**Pseudomonas aeruginosa PA14_47440 – Putative 2-hydroxyacid dehydrogenase [A0A0H2Z856]**

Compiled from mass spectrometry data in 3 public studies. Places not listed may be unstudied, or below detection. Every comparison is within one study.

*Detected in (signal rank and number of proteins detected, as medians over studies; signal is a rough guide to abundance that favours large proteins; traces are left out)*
- pellicle biofilm	rank 920 of 1800 (1 study)
- cultured cells	rank 1800 of 2800 (3 studies, 1400 to 1900)

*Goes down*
- nutrient-replete growth vs 48 h nitrogen starvation [Pseudomonas aeruginosa UCBPP-PA14 cells in MOPS minimal medium]: 2.8x (n=4)